Title: Vaccinia virus OPG197, Protein OPG197 [Q01229]

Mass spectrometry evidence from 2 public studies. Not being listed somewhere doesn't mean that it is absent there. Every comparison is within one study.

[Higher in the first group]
• human HFFF-TERT fibroblasts | vaccinia virus 4 h vs 18 h mock | 6.3-fold (n=3)
• human HFFF-TERT fibroblasts | vaccinia virus 6 h vs 18 h mock | 11-fold (n=3)
• human HFFF-TERT fibroblasts | vaccinia virus 8 h vs 18 h mock | 12-fold (n=3)
• human HFFF-TERT fibroblasts | vaccinia virus 12 h vs 18 h mock | 8.5-fold (n=3); this study has 2 more such comparisons
• human PANC-1 pancreatic carcinoma cells | vvDD-IL15 vaccinia virus infection vs mock | 4.4-fold (n=4)
• human PANC-1 pancreatic carcinoma cells | vvDD-IL2 vaccinia virus infection vs mock | 3.2-fold (n=4)